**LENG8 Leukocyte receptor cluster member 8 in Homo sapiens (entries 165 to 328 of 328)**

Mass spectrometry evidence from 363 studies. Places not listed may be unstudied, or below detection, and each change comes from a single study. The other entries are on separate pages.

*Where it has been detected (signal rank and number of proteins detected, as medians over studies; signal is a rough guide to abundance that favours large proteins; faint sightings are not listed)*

GAMG cells: #4200 of 6600 (1 study)
osteoblasts: #4400 of 7100 (1 study)
lentoid bodies: #4900 of 8700 (1 study)
U2OS cells: #4700 of 7800 (6 studies, 2800 to 6000)
fibroblasts (Homo sapiens with Murine respirovirus): #4600 of 7300 (1 study)
HAP1 cells: #4500 of 7200 (8 studies, middle half 3600 to 4900)
ovarian clear cell carcinoma cells: #4200 of 6100 (1 study)
head and neck squamous cell carcinoma tumor: #5100 of 9200 (1 study)
MCF10A cells: #4700 of 7800 (2 studies, 4300 to 5200)
lung: #5300 of 9800 (2 studies, 4800 to 5800)
OV81.2 cells: #4500 of 7200 (1 study)
germinal vesicle oocytes: #4200 of 6000 (1 study)
cancer-associated fibroblasts: #4300 of 6400 (1 study)
MCF7 and T47D cells: #4600 of 7400 (1 study)
leukemic stem/progenitor cells: #4800 of 7800 (1 study)
Huh7 cells: #4700 of 7500 (6 studies, 3600 to 5900)
iPSC-derived endothelial cells: #4500 of 6700 (1 study)
SK-N-BE(2) cells: #4400 of 6600 (2 studies, 3600 to 5200)
Huh7 cells (Homo sapiens with MERS coronavirus): #4500 of 6900 (1 study)
aortic endothelial cells: #5100 of 8600 (1 study)
induced neurons: #4800 of 7600 (3 studies, 3000 to 6100)
RCC4 cells: #4400 of 6300 (1 study)
brain endothelial cells: #5100 of 8500 (1 study)
dermal fibroblasts: #4700 of 7200 (2 studies, 4100 to 5300)
HFFF-TERT fibroblasts (Homo sapiens with human cytomegalovirus): #4800 of 7300 (1 study)
HUVEC: #5200 of 8900 (2 studies, 4900 to 5600)
GP2d cells: #4600 of 6700 (1 study)
gastric cancer cell lines: #4800 of 7500 (1 study)
LS1034 cells: #5000 of 7900 (1 study)
Huh7 cells (Homo sapiens with Severe acute respiratory syndrome coronavirus 2): #4900 of 7600 (1 study)
KCNR cells: #5300 of 8700 (1 study)
kidney endothelial cells: #5300 of 8500 (1 study)
lung endothelial cells: #5300 of 8500 (1 study)
cultured breast cell line: #4800 of 6900 (1 study)
liver endothelial cells: #5300 of 8400 (1 study)
A-498 cells: #5000 of 7400 (1 study)
293T cells (Homo sapiens with Severe acute respiratory syndrome coronavirus 2): #5000 of 7600 (1 study)
293T cells: #5000 of 7600 (1 study)
H441 cells: #5100 of 7600 (3 studies, 1500 to 5400)
prostate cancer cells: #5800 of 9600 (1 study)
MAST109 cells: #5500 of 8700 (1 study)
WM239A cells: #5000 of 7200 (1 study)
medulloblastoma: #5300 of 8200 (1 study)
SEM cells: #5300 of 8100 (1 study)
Ewing sarcoma cells: #5100 of 7300 (1 study)
medulloblastoma tumor: #5400 of 8300 (1 study)
Mast97 cells: #5600 of 8700 (1 study)
NCI-H2030 cells: #5400 of 7900 (1 study)
cardiac endothelial cells: #5600 of 8400 (1 study)
iPSC-derived macrophages: #5800 of 9100 (1 study)
BLM cells: #5400 of 7700 (1 study)
LPS141 cells: #5600 of 8200 (1 study)
ovarian tumor: #5900 of 8900 (1 study)
SW1463 cells: #5900 of 8600 (1 study)

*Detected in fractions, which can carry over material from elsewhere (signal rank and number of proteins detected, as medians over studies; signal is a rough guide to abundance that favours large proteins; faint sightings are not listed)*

HEK293 cells, polysome fractions 11-20: #400 of 2300 (1 study)
Huh7 cells, nucleus: #640 of 4200 (1 study)
HAP1 cells, nucleus: #580 of 2400 (1 study)
HEK293 cells, polysome fractions 9-10: #720 of 2900 (1 study)
HEK293 cells, chromatin: #920 of 4500 (1 study)

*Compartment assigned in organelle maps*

nucleus: U2OS cells, NCI-H1568 cells, NCI-H1975 cells, NCI-H2009 cells, Flp-In 293 cells, HEK293 cells, CFBE41o- cells

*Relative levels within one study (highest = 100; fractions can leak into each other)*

embryoid bodies 100, induced pluripotent stem cells 76, foreskin fibroblasts 53
SW1990 cells 100, Panc 10.05 cells 39, PANC-1 cells 33, MIA PaCa-2 cells 33, down to HPAC cells 25
fractions of neural stem cells: nucleus 100, whole 50, cytosol 37

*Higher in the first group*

thalidomide-degrader-resistant vs parental [human A1847 ovarian cancer cells]: quantified only in Thal-resistant (n=4)
influenza A virus infection (18 h) vs mock [human A549 cells]: 1.7x (n=3)
FBL knockdown vs scrambled control, 96 h [cultured human cells]: 1.3x (n=3)
cysteine vs untreated [human cultured cells]: 1.7x (n=3)
MG132 (from 2 h after infection) vs no MG132, in vaccinia virus infection at 12 h [human HFFF-TERT fibroblasts]: 1.3x (n=3)
NCGC-6782 (1 µM, 24 h) vs DMSO [human HT-1080 cells]: 1.5x (n=4)
50 µM mitragynine (24 h) vs DMSO vehicle [human HT-29 colorectal adenocarcinoma cells]: 1.6x (n=5)
iPSC 201B7 vs parental dermal fibroblasts [human induced pluripotent stem cells 201B7 vs human dermal fibroblasts HDF1388 in culture]: 3.2x (n=3)
day 7 of differentiation vs day 0 iPSCs [human Ff-I01 iPSCs differentiated into hepatocyte-like cells in 2D culture]: 1.4x (n=3)
activation for 6 h vs unstimulated [human Jurkat T cells]: 1.8x (n=3)
activation for 18 h vs unstimulated [human Jurkat T cells]: 1.5x (n=3)
lung tumor vs normal tumor-adjacent tissue [lung tissue of non-small cell lung cancer patients]: 1.6x (n=25)
large cell neuroendocrine carcinoma vs adenocarcinoma [early-stage non-small cell lung cancer tumours]: 1.3x (n=10)
ALKAL2 with lorlatinib vs ALKAL2 alone, 24 h [human NB1 neuroblastoma cells]: 1.3x (n=2)
day 59 duct-like organoids vs day 13 pancreatic progenitors [pancreatic cells differentiated in vitro from human embryonic stem cell line HUES8]: 1.3x (n=3)
doxycycline-induced EWSR1-FLI1 knockdown vs untreated [human RD-ES Ewing sarcoma cells with doxycycline-inducible EWSR1-FLI1 shRNA]: 6.6x (n=3)
SW620 vs SW480 cells [human SW620 colorectal adenocarcinoma cells vs human SW480 colorectal adenocarcinoma cells]: 1.4x (n=3)

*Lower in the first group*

osteogenic induction for 14 days vs growth medium (day 0), mock control cells [human ASC/TERT1 adipose-derived mesenchymal stem cells carrying an empty vector]: 1.6x (n=3)
osteogenic induction for 14 days vs growth medium (day 0), control shRNA cells [human ASC/TERT1 adipose-derived mesenchymal stem cells carrying a control shRNA vector]: 1.6x (n=3)
EBV infection (14 days) vs uninfected [primary B cells isolated from human peripheral blood and cultured]: 1.4x (n=3)
EBV infection (28 days) vs uninfected [primary B cells isolated from human peripheral blood and cultured]: 1.3x (n=3)
SARS-CoV-2 infection (24 h) vs mock [human Calu-3 cells]: 1.4x (n=3)
cortical organoids (IDMA medium) vs undifferentiated iPSCs [10-week cortical organoids differentiated from human induced pluripotent stem cells vs human induced pluripotent stem cells (UCLiOO017-A-1 line)]: quantified only in iPSC (n=3)
MG132 vs DMSO in complete medium [human HEK293T cells]: 1.6x (n=4)
MG132 vs DMSO in cysteine-free medium [human HEK293T cells]: 1.9x (n=4)
HCMV infection (72 h) vs mock, in wild-type cells [human HFF-1 foreskin fibroblasts]: 1.6x (n=4)
Inflachromene (5 days) vs untreated [proliferative early-passage human IMR90 lung fibroblasts]: 1.7x (n=3)
day 1 vs day 0 of neuronal differentiation [H9 human embryonic stem cells differentiating into induced neurons by NGN2 induction]: 1.4x (n=2)
day 8 vs day 0 of neuronal differentiation [H9 human embryonic stem cells differentiating into induced neurons by NGN2 induction]: 1.5x (n=2)
day 10 vs day 0 of neuronal differentiation [H9 human embryonic stem cells differentiating into induced neurons by NGN2 induction]: 1.5x (n=2)
day 12 vs day 0 of neuronal differentiation [H9 human embryonic stem cells differentiating into induced neurons by NGN2 induction]: 1.4x (n=2)
day 7 of neuronal induction vs undifferentiated iPSCs [human iPSC-derived cells carrying doxycycline-inducible NGN2, cultured feeder-free]: 1.6x (n=3)
day 14 of neuronal induction vs undifferentiated iPSCs [human iPSC-derived cells carrying doxycycline-inducible NGN2, cultured feeder-free]: 1.5x (n=3)
iPSC-derived endothelial cells (day 21) vs undifferentiated iPSCs [human iPSC-derived endothelial cells vs human induced pluripotent stem cells]: 2.1x (n=3)
day 14 of neuronal differentiation vs undifferentiated iPSCs [human KOLF2.1J iPSCs differentiated into neurons in culture]: 1.6x (n=5)
day 21 of neuronal differentiation vs undifferentiated iPSCs [human KOLF2.1J iPSCs differentiated into neurons in culture]: 1.8x (n=5)
day 28 of neuronal differentiation vs undifferentiated iPSCs [human KOLF2.1J iPSCs differentiated into neurons in culture]: 2.5x (n=5)
day 21 of differentiation vs day 0 iPSCs [human Ff-I01 iPSCs differentiated into hepatocyte-like cells in 2D culture]: 1.6x (n=3)
heat shock (0 h recovery) vs mock shock [NP-40-soluble proteins of human K562 cells]: 1.6x (n=3)
heat shock (2 h recovery) vs mock shock [NP-40-soluble proteins of human K562 cells]: 1.3x (n=3)
PC3 prostate cancer cells vs benign RWPE-1 cells, both in MEM [human PC3 prostate cancer cells vs human RWPE-1 benign prostate epithelial cells]: 1.7x (n=3)
hypoxia (1% O2, 24 h) vs normoxia (20% O2, 24 h) [primary proximal tubular epithelial cells cultured from human kidney]: 1.3x (n=3)
day 8 vs day 0 of neuronal induction, 2D culture [human ReNcell neural stem cells differentiated into neurons]: 1.5x (n=2)
day 18 vs day 0 of neuronal induction, 2D culture [human ReNcell neural stem cells differentiated into neurons]: 1.5x (n=2)
palbociclib 6 days vs 2 days [human RPE1 cells arrested in G1 with palbociclib]: 1.5x (n=3)
palbociclib alone (enlarged) vs palbociclib plus Torin1 for 6 days [human RPE1 cells arrested in G1 with palbociclib]: 1.6x (n=3)
enlarged cells vs contact-inhibited cells, both in palbociclib for 6 days [human RPE1 cells arrested in G1 with palbociclib]: 1.5x (n=3)
10 µM TBBPS vs DMSO (4 days) [in vitro differentiated human SGBS adipocytes]: 1.6x (n=4)
DON plus prostratin vs untreated [human U937 promonocytic cells]: 1.3x (n=3)
aging vs control [human WI-38 fibroblast cells]: 2.1x

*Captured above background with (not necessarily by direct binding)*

wild-type (0 h) CK1α pull-down vs CK1α knockout [anti-CK1α immunoprecipitates from human cultured cells]: 2.1x (n=4)
wild-type (2 h) CK1α pull-down vs CK1α knockout [anti-CK1α immunoprecipitates from human cultured cells]: 2x (n=4)
BirA*-GR pull-down vs BirA* alone, both with dexamethasone [BioID streptavidin pull-downs of BirA*-GR from human Flp-In T-REx 293 cells vs streptavidin pull-downs of BirA* control from human Flp-In T-REx 293 cells]: 4.5x (n=2)
BirA*-CAPAM pull-down vs NLS-BirA* [streptavidin BioID pull-downs from human HEK293 T-REx Flp-In cells]: 2x (n=3)
ADAR1 p110 wild-type bait vs GFP control bait, no interferon [tagged-bait pull-downs from human Flp-In T-REx 293 cells]: quantified only in p110 WT untreated (n=3)
ADAR1 p110 wild-type bait vs GFP control bait, interferon treated [tagged-bait pull-downs from human Flp-In T-REx 293 cells]: quantified only in p110 WT IFN (n=3)
BirA-ADAR1 p110 EAA mutant vs BirA-GFP, untreated [BioID proximity-labeling pull-downs from human Flp-In T-REx 293 cells]: quantified only in p110 EAA untreated (n=3)
BirA-ADAR1 p110 EAA mutant vs BirA-GFP, both interferon alpha 2a treated [BioID proximity-labeling pull-downs from human Flp-In T-REx 293 cells]: quantified only in p110 EAA IFN (n=3)
anti-FLAG (FLAG-TCF7L1) pull-down vs IgG control [chromatin immunoprecipitates from doxycycline-induced human H9-TCF7L1 embryonic stem cells]: quantified only in FLAG-TCF7L1 (n=3)
PSMB4-tagged pull-down vs untagged wild-type control, not crosslinked [streptavidin pull-downs from human HCT116 cells]: 2.8x (n=3)
ZCCHC4-GFP pull-down vs GFP alone [anti-GFP pull-downs from human HEK293 cells expressing ZCCHC4-GFP vs anti-GFP pull-downs from human HEK293 cells expressing GFP]: quantified only in ZCCHC4-GFP (n=6)
GFP-METTL9 pull-down vs GFP alone [GFP-Trap pull-downs from human HEK-293 T-REx Flp-In cells]: quantified only in GFP-METTL9 (n=3)
BirA*Flag-tLT330 pull-down vs BirA*Flag alone [streptavidin pull-downs from human HEK293 cells]: 3.3x (n=3)
tLT330-BirA*Flag pull-down vs BirA*Flag alone [streptavidin pull-downs from human HEK293 cells]: 5.5x (n=3)
AMP-Rlig1 pull-down vs bead control, unstressed cells [pull-downs with recombinant AMP-Rlig1 from lysates of human HEK293 Rlig1-knockout cells vs pull-downs with beads alone from lysates of human HEK293 Rlig1-knockout cells]: quantified only in AMP-Rlig1 (n=3)
K57A-Rlig1 pull-down vs bead control, unstressed cells [pull-downs with recombinant K57A-Rlig1 from lysates of human HEK293 Rlig1-knockout cells vs pull-downs with beads alone from lysates of human HEK293 Rlig1-knockout cells]: quantified only in K57A-Rlig1 (n=3)
HDAC1-BirA* pull-down vs BirA*-NLS [streptavidin pull-downs from human HEK293T cells transiently expressing BirA* fusion proteins]: 3x (n=3)
BirA*-CoREST1 pull-down vs BirA*-NLS [streptavidin pull-downs from human HEK293T cells transiently expressing BirA* fusion proteins]: 3.3x (n=3)
N-terminal BirA-PAX3-FOXO1 proximity labelling vs BirA alone [streptavidin pull-downs of biotinylated proteins from human HEK293T cells]: 7.5x (n=4)
C-terminal BirA-PAX3-FOXO1 proximity labelling vs BirA alone [streptavidin pull-downs of biotinylated proteins from human HEK293T cells]: 8.2x (n=4)
BirA-SMN vs BirA alone [streptavidin pull-downs of biotinylated proteins from human HEK293T cells expressing BirA fusions]: 6.1x (n=3)
BioID-Myc-EYA4 pull-down vs BioID-Myc alone [streptavidin pull-downs of biotinylated proteins from human HEK293T cells expressing BioID-Myc constructs]: 3.4x (n=4)
probe BG137 pull-down vs control beads [streptavidin bead pull-downs from lysate of human INA-6 myeloma cells]: quantified only in probe BG137 (n=3)
EV RNA-tagged pull-down vs control, 3 h co-incubation [RNA-binding protein pull-downs from human Jurkat T cells co-incubated with EVs from RBE cells]: quantified only in EV RNA 3 h (n=3)
EV RNA-tagged pull-down vs control, 5 h co-incubation [RNA-binding protein pull-downs from human Jurkat T cells co-incubated with EVs from RBE cells]: quantified only in EV RNA 5 h (n=3)
AS25 monobody pull-down vs HA4 Y87A control monobody pull-down [streptavidin pull-downs with biotinylated monobodies from human K562 cell lysate]: quantified only in AS25 (n=3)
C/EBPα p42-BirA vs BirA alone [neutravidin pull-downs of biotinylated proteins from human NB4 cells expressing BirA ligase]: 5.8x (n=8)
C/EBPα p30-BirA vs BirA alone [neutravidin pull-downs of biotinylated proteins from human NB4 cells expressing BirA ligase]: 2.7x (n=4)
NS5 BioID vs negative control [BioID proximity-labelled proteins from human T-REx HEK293 cells]: 2.9x (n=4)
myc-BirA*-TLE1 proximity labelling vs myc-BirA* alone [streptavidin pull-downs from human U2OS cells expressing myc-BirA* constructs]: 2.7x (n=2)
TurboID-Δ133p53β pull-down vs TurboID alone [streptavidin pull-downs from human U2OS Flp-In T-REx cells expressing TurboID fusions, induced with tetracycline for 24 h]: quantified only in Δ133p53β (n=3)

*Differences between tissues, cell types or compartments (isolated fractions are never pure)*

nucleus vs cytosol, resting cells [Homo sapiens CD4+ T cells]: 3x higher (n=3)
membrane/organelle fraction vs cytosol, resting cells [Homo sapiens CD4+ T cells]: 2.9x higher (n=3)
nucleus vs cytoplasm in mock-infected cells [Homo sapiens cultured cells]: quantified only in mock nucleus (n=4)
fibroblasts vs iPSCs [Homo sapiens]: 1.4x lower (n=3)
nuclear fraction vs cytoplasmic fraction [Homo sapiens HEK293F cells]: quantified only in nucleus input (n=4)
HT-29 cells vs iPSCs [Homo sapiens]: 1.6x higher (n=3)
HUVECs vs iPSCs [Homo sapiens]: 3x lower (n=3)
nucleus vs whole cell input [human neural stem cells]: 1.9x higher (n=4)
nucleus vs cytosol [human neural stem cells]: 2.6x higher (n=4)

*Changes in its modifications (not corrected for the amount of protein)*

K400 acetylation (Q96PV6): MS-275 (3 µM, 6 h) vs untreated [human HAP1 cells]: 1.4x higher (n=3)
K400 acetylation (Q96PV6): MS-275 (3 µM, 24 h) vs untreated [human HAP1 cells]: 1.5x higher (n=3)
S351 phosphorylation (Q96PV6): orthochromatic stage vs polychromatophilic stage [FACS-sorted erythroid cells from in vitro differentiation of human CD34+ hematopoietic stem and progenitor cells]: 2.3x lower (n=4)
S351 phosphorylation (Q96PV6): MRTX1257 (24 h) vs DMSO [human NCI-H358 lung cancer cells]: 1.6x lower (n=4)
S351 phosphorylation (Q96PV6): Salmonella infection (30 min) vs uninfected [human HCT116 cells]: 1.8x lower (n=3)
S351 phosphorylation (Q96PV6): MRTX1257 (24 h) vs DMSO [human MIA PaCa-2 pancreatic cancer cells]: 1.4x lower (n=4)
S351 phosphorylation (Q96PV6): vvDD-IL2 vaccinia virus infection vs mock [human PANC-1 pancreatic carcinoma cells]: 1.3x lower (n=4)
S351 phosphorylation (Q96PV6): SCF (30 min) vs untreated [human skin-derived mast cells cultured from skin]: 2.1x higher (n=3)
S351 phosphorylation (Q96PV6): SCF (30 min) vs untreated [human skin-derived mast cells cultured from foreskin tissue]: 2.1x higher (n=3)
S427 phosphorylation (Q96PV6): 4 days vs 0 min of differentiation [human pluripotent stem cells differentiating into cerebral organoids]: 1.9x lower (n=4)
S427 phosphorylation (Q96PV6): 8 days vs 0 min of differentiation [human pluripotent stem cells differentiating into cerebral organoids]: 2.5x lower (n=4)